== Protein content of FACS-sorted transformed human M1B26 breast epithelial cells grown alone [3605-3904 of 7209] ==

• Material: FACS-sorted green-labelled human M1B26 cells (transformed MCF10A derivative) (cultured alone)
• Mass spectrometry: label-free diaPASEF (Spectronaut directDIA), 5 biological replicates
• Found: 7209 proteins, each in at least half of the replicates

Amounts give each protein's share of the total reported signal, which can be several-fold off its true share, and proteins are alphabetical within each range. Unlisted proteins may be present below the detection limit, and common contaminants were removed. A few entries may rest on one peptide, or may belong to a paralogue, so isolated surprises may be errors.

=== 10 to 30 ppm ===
Symbol	Description
ABLIM3	Actin-binding LIM protein 3
ACBD5	Acyl-CoA-binding domain-containing protein 5
ACBD6	Acyl-CoA-binding domain-containing protein 6
ACP2	Lysosomal acid phosphatase
ACTR10	Actin-related protein 10
ADA	Adenosine deaminase
AGPAT2	1-acyl-sn-glycerol-3-phosphate acyltransferase beta
AHCYL2	Adenosylhomocysteinase 3
AIDA	Axin interactor, dorsalization-associated protein
AKAP13	A-kinase anchor protein 13
AKAP8	A-kinase anchor protein 8
ALDH5A1	Succinate-semialdehyde dehydrogenase, mitochondrial
ALKBH5	RNA demethylase ALKBH5
ANO10	Anoctamin-10
APH1A	Gamma-secretase subunit APH-1A
APOL2	Apolipoprotein L2
APOOL	MICOS complex subunit MIC27
APPL2	DCC-interacting protein 13-beta
ARAP1	Arf-GAP with Rho-GAP domain, ANK repeat and PH domain-containing protein 1
ARL6IP6	ADP-ribosylation factor-like protein 6-interacting protein 6
ASF1A	Histone chaperone ASF1A
ATG12	Ubiquitin-like protein ATG12
ATG5	Autophagy protein 5
ATPAF2	ATP synthase mitochondrial F1 complex assembly factor 2
BABAM2	BRISC and BRCA1-A complex member 2
BCAR3	Breast cancer anti-estrogen resistance protein 3
BCL9L	B-cell CLL/lymphoma 9-like protein
BIN1	Myc box-dependent-interacting protein 1
BOD1L1	Biorientation of chromosomes in cell division protein 1-like 1
BPTF	Nucleosome-remodeling factor subunit BPTF
BRD2	Bromodomain-containing protein 2
CARNMT1	Carnosine N-methyltransferase
CASP6	Caspase-6
CASP7	Caspase-7
CBR3	Carbonyl reductase [NADPH] 3
CDC42BPA	Serine/threonine-protein kinase MRCK alpha
CDKAL1	Threonylcarbamoyladenosine tRNA methylthiotransferase
CHCHD6	MICOS complex subunit MIC25
CHMP3	Charged multivesicular body protein 3
CHURC1	Protein Churchill
CLIC2	Chloride intracellular channel protein 2
CLIP1	CAP-Gly domain-containing linker protein 1
CLMP	CXADR-like membrane protein
CLPTM1L	Lipid scramblase CLPTM1L
CMTR1	Cap-specific mRNA (nucleoside-2'-O-)-methyltransferase 1
CNPY2	Protein canopy homolog 2
COG8	Conserved oligomeric Golgi complex subunit 8
COIL	Coilin
COL4A6	Collagen alpha-6(IV) chain
COQ8B	Atypical kinase COQ8B, mitochondrial
CPNE2	Copine-2
CPSF4	Cleavage and polyadenylation specificity factor subunit 4
CRELD2	Protein disulfide isomerase CRELD2
CRLF3	Cytokine receptor-like factor 3
CRYZL1	Quinone oxidoreductase-like protein 1
CTTNBP2NL	CTTNBP2 N-terminal-like protein
CUSTOS	Protein CUSTOS
CYB561D2	Transmembrane reductase CYB561D2
DCAF7	DDB1- and CUL4-associated factor 7
DCTN5	Dynactin subunit 5
DDX59	Probable ATP-dependent RNA helicase DDX59
DEGS1	Sphingolipid delta(4)-desaturase DES1
DHRS1	Dehydrogenase/reductase SDR family member 1
DIS3L2	DIS3-like exonuclease 2
DMAP1	DNA methyltransferase 1-associated protein 1
DNAAF5	Dynein axonemal assembly factor 5
DNAJC17	DnaJ homolog subfamily C member 17
DOCK9	Dedicator of cytokinesis protein 9
DPCD	Protein DPCD
DPH5	Diphthine methyl ester synthase
DSG3	Desmoglein-3
DSG4	Desmoglein-4
ECD	Protein ecdysoneless homolog
EED	Polycomb protein EED
EEF1AKMT4	EEF1A lysine methyltransferase 4
EIF4A2	Eukaryotic initiation factor 4A-II
EOGT	EGF domain-specific O-linked N-acetylglucosamine transferase
ERCC3	General transcription and DNA repair factor IIH helicase/translocase subunit XPB
ERCC6L	DNA excision repair protein ERCC-6-like
ERI1	3'-5' exoribonuclease 1
EXD2	Exonuclease 3'-5' domain-containing protein 2
EXOC1	Exocyst complex component 1
FAHD2A	Oxaloacetate tautomerase FAHD2A, mitochondrial
FAM83B	Protein FAM83B
FERMT2	Fermitin family homolog 2
FOCAD	Focadhesin
FUCA2	Plasma alpha-L-fucosidase
GABPA	GA-binding protein alpha chain
GBP1	Guanylate-binding protein 1
GNE	Bifunctional UDP-N-acetylglucosamine 2-epimerase/N-acetylmannosamine kinase
GOLGA4	Golgin subfamily A member 4
GOSR2	Golgi SNAP receptor complex member 2
GPAT4	Glycerol-3-phosphate acyltransferase 4
GPR89A/GPR89B	Golgi pH regulator A
GSTZ1	Maleylacetoacetate isomerase
GTF3C1	General transcription factor 3C polypeptide 1
GTF3C2	General transcription factor 3C polypeptide 2
HECTD1	E3 ubiquitin-protein ligase HECTD1
HECTD3	E3 ubiquitin-protein ligase HECTD3
HLCS	Biotin--protein ligase
HMMR	Hyaluronan mediated motility receptor
HOOK1	Protein Hook homolog 1
HTT	Huntingtin
HYPK	Huntingtin-interacting protein K
IGBP1	Immunoglobulin-binding protein 1
IKBKB	Inhibitor of nuclear factor kappa-B kinase subunit beta
INTS1	Integrator complex subunit 1
INTS4	Integrator complex subunit 4
INTS8	Integrator complex subunit 8
IRF2BP2	Interferon regulatory factor 2-binding protein 2
KANK1	KN motif and ankyrin repeat domain-containing protein 1
KCT2	Keratinocyte-associated transmembrane protein 2
KCTD3	BTB/POZ domain-containing protein KCTD3
KHDC4	KH homology domain-containing protein 4
KIF11	Kinesin-like protein KIF11
KIF21A	Kinesin-like protein KIF21A
KIF3A	Kinesin-like protein KIF3A
KLC3	Kinesin light chain 3
KNTC1	Kinetochore-associated protein 1
KPNA4	Importin subunit alpha-3
LGMN	Legumain
LIPA	Lysosomal acid lipase/cholesteryl ester hydrolase
LSM2	U6 snRNA-associated Sm-like protein LSm2
MAP2K2	Dual specificity mitogen-activated protein kinase kinase 2
MAP2K4	Dual specificity mitogen-activated protein kinase kinase 4
MARK2	Serine/threonine-protein kinase MARK2
MBD3	Methyl-CpG-binding domain protein 3
MDP1	Magnesium-dependent phosphatase 1
MECP2	Methyl-CpG-binding protein 2
MED14	Mediator of RNA polymerase II transcription subunit 14
MED17	Mediator of RNA polymerase II transcription subunit 17
METTL15	12S rRNA N(4)-cytidine methyltransferase METTL15
MFF	Mitochondrial fission factor
MGME1	Mitochondrial genome maintenance exonuclease 1
MIEF1	Mitochondrial ribosome and complex I assembly factor AltMIEF1
MIEN1	Migration and invasion enhancer 1
MRPS17	Small ribosomal subunit protein uS17m
MSMO1	Methylsterol monooxygenase 1
MTARC2	Mitochondrial amidoxime reducing component 2
MTERF4	Transcription termination factor 4, mitochondrial
MTG1	Mitochondrial ribosome-associated GTPase 1
MTIF3	Translation initiation factor IF-3, mitochondrial
MTMR1	Phosphatidylinositol-3-phosphate phosphatase MTMR1
MTMR6	Phosphatidylinositol-3,5-bisphosphate 3-phosphatase MTMR6
MTO1	5-taurinomethyluridine-[tRNA] synthase subunit MTO1, mitochondrial
MTX3	Metaxin-3
MYH13	Myosin-13
NAA35	N-alpha-acetyltransferase 35, NatC auxiliary subunit
NACC1	Nucleus accumbens-associated protein 1
NAGA	Alpha-N-acetylgalactosaminidase
NAPG	Gamma-soluble NSF attachment protein
NCOA3	Nuclear receptor coactivator 3
NDUFAF5	Arginine-hydroxylase NDUFAF5, mitochondrial
NFIA	Nuclear factor 1 A-type
NFYC	Nuclear transcription factor Y subunit gamma
NGDN	Neuroguidin
NME7	Nucleoside diphosphate kinase homolog 7
NMNAT1	Nicotinamide/nicotinic acid mononucleotide adenylyltransferase 1
NOA1	Nitric oxide-associated protein 1
NRBP1	Nuclear receptor-binding protein
NSRP1	Nuclear speckle splicing regulatory protein 1
NT5C3B	7-methylguanosine phosphate-specific 5'-nucleotidase
NUDCD3	NudC domain-containing protein 3
NUDT2	Bis(5'-nucleosyl)-tetraphosphatase [asymmetrical]
ORC4	Origin recognition complex subunit 4
OSBPL3	Oxysterol-binding protein-related protein 3
OSBPL9	Oxysterol-binding protein-related protein 9
PAAF1	Proteasomal ATPase-associated factor 1
PAK4	Serine/threonine-protein kinase PAK 4
PARP4	Protein mono-ADP-ribosyltransferase PARP4
PDCL	Phosducin-like protein
PDE4D	3',5'-cyclic-AMP phosphodiesterase 4D
PDP1	[Pyruvate dehydrogenase [acetyl-transferring]]-phosphatase 1, mitochondrial
PDPK1	3-phosphoinositide-dependent protein kinase 1
PHKA1	Phosphorylase b kinase regulatory subunit alpha, skeletal muscle isoform
PHKB	Phosphorylase b kinase regulatory subunit beta
PHLDB2	Pleckstrin homology-like domain family B member 2
PHPT1	14 kDa phosphohistidine phosphatase
PI4K2A	Phosphatidylinositol 4-kinase type 2-alpha
PI4KA	Phosphatidylinositol 4-kinase alpha
PICALM	Phosphatidylinositol-binding clathrin assembly protein
PIGU	GPI-anchor transamidase component PIGU
PIN1	Peptidyl-prolyl cis-trans isomerase NIMA-interacting 1
PLD3	5'-3' exonuclease PLD3
PLEKHA2	Pleckstrin homology domain-containing family A member 2
PLGRKT	Plasminogen receptor (KT)
POLR3E	DNA-directed RNA polymerase III subunit RPC5
POLR3F	DNA-directed RNA polymerase III subunit RPC6
POLR3G	DNA-directed RNA polymerase III subunit RPC7
POU2F1	POU domain, class 2, transcription factor 1
PPHLN1	Periphilin-1
PPP1R8	Nuclear inhibitor of protein phosphatase 1
PPP1R9B	Neurabin-2
PPP3CB	Serine/threonine-protein phosphatase 2B catalytic subunit beta isoform
PPP6R1	Serine/threonine-protein phosphatase 6 regulatory subunit 1
PRAF2	PRA1 family protein 2
PRKCI	Protein kinase C iota type
PRPF38A	Pre-mRNA-splicing factor 38A
PTCD2	Pentatricopeptide repeat-containing protein 2, mitochondrial
PTGR3	Prostaglandin reductase 3
PTPRE	Receptor-type tyrosine-protein phosphatase epsilon
QTRT2	Queuine tRNA-ribosyltransferase accessory subunit 2
RABEP1	Rab GTPase-binding effector protein 1
RAI1	Retinoic acid-induced protein 1
RARS2	Probable arginine--tRNA ligase, mitochondrial
RBM12B	RNA-binding protein 12B
RCC1L	RCC1-like G exchanging factor-like protein
REEP4	Receptor expression-enhancing protein 4
REEP6	Receptor expression-enhancing protein 6
REL	Proto-oncogene c-Rel
RHOT1	Mitochondrial Rho GTPase 1
RIF1	Telomere-associated protein RIF1
RIOX2	Ribosomal oxygenase 2
RRM2	Ribonucleoside-diphosphate reductase subunit M2
RTL8C	Retrotransposon Gag-like protein 8C
RUSF1	RUS family member 1
RWDD4	RWD domain-containing protein 4
SAAL1	Protein SAAL1
SCAF11	Protein SCAF11
SEC11C	Signal peptidase complex catalytic subunit SEC11C
SEL1L	Protein sel-1 homolog 1
SGSH	N-sulphoglucosamine sulphohydrolase
SH3BP1	SH3 domain-binding protein 1
SHOC2	Leucine-rich repeat protein SHOC-2
SHPK	Sedoheptulokinase
SIGIRR	Single Ig IL-1-related receptor
SLC25A17	Peroxisomal membrane protein PMP34
SLC25A32	Solute carrier family 25 member 32
SLC27A2	Long-chain fatty acid transport protein 2
SLC29A1	Equilibrative nucleoside transporter 1
SLC6A8	Sodium- and chloride-dependent creatine transporter 1
SMAD2	Mothers against decapentaplegic homolog 2
SMG8	Nonsense-mediated mRNA decay factor SMG8
SMN1	Survival motor neuron protein
SNF8	Vacuolar-sorting protein SNF8
SOX15	Transcription factor SOX-15
SRFBP1	Serum response factor-binding protein 1
STAG1	Cohesin subunit SA-1
STK39	STE20/SPS1-related proline-alanine-rich protein kinase
STK4	Serine/threonine-protein kinase 4
STRN	Striatin
STX18	Syntaxin-18
SUGP2	SURP and G-patch domain-containing protein 2
TACC2	Transforming acidic coiled-coil-containing protein 2
TAF15	TATA-binding protein-associated factor 2N
THOC7	THO complex subunit 7
TIA1	Cytotoxic granule associated RNA binding protein TIA1
TIMM17B	Mitochondrial import inner membrane translocase subunit Tim17-B
TMEM147	BOS complex subunit TMEM147
TMEM160	Transmembrane protein 160
TMEM177	Transmembrane protein 177
TMEM181	Transmembrane protein 181
TMEM184C	Transmembrane protein 184C
TMEM19	Transmembrane protein 19
TMEM30A	Cell cycle control protein 50A
TMEM35B	Transmembrane protein 35B
TMEM41B	Transmembrane protein 41B
TMEM65	Transmembrane protein 65
TOE1	Target of EGR1 protein 1
TPBG	Trophoblast glycoprotein
TRADD	Tumor necrosis factor receptor type 1-associated DEATH domain protein
TRAF2	TNF receptor-associated factor 2
TRAPPC13	Trafficking protein particle complex subunit 13
TRMT112	Multifunctional methyltransferase subunit TRM112-like protein
TRMT6	tRNA (adenine(58)-N(1))-methyltransferase non-catalytic subunit TRM6
TSC22D1	TSC22 domain family protein 1
TTI2	TELO2-interacting protein 2
TXNDC12	Thioredoxin domain-containing protein 12
TXNDC9	Thioredoxin domain-containing protein 9
U2AF2	Splicing factor U2AF 65 kDa subunit
UBR1	E3 ubiquitin-protein ligase UBR1
UFSP2	Ufm1-specific protease 2
UGT8	2-hydroxyacylsphingosine 1-beta-galactosyltransferase
UPF2	Regulator of nonsense transcripts 2
UQCC1	Ubiquinol-cytochrome c reductase complex assembly factor 1
UQCRH	Cytochrome b-c1 complex subunit 6, mitochondrial
UROD	Uroporphyrinogen decarboxylase
UTP23	rRNA-processing protein UTP23 homolog
VPS11	Vacuolar protein sorting-associated protein 11 homolog
VPS13A	Intermembrane lipid transfer protein VPS13A
VPS18	Vacuolar protein sorting-associated protein 18 homolog
VPS28	Vacuolar protein sorting-associated protein 28 homolog
VPS33B	Vacuolar protein sorting-associated protein 33B
VPS51	Vacuolar protein sorting-associated protein 51 homolog
WAPL	Wings apart-like protein homolog
WDR13	WD repeat-containing protein 13
WDR33	pre-mRNA 3' end processing protein WDR33
WDR41	WD repeat-containing protein 41
WDR6	tRNA (34-2'-O)-methyltransferase regulator WDR6
WDR7	WD repeat-containing protein 7
XRCC1	DNA repair protein XRCC1
YBX1	Y-box-binding protein 1
ZBTB8OS	Protein archease
ZC3HAV1L	Zinc finger CCCH-type antiviral protein 1-like
ZC3HC1	Zinc finger C3HC-type protein 1
ZDHHC20	Palmitoyltransferase ZDHHC20
ZFP36L1	mRNA decay activator protein ZFP36L1
ZFYVE19	Abscission/NoCut checkpoint regulator
ZNF609	Zinc finger protein 609
ZYG11B	Protein zyg-11 homolog B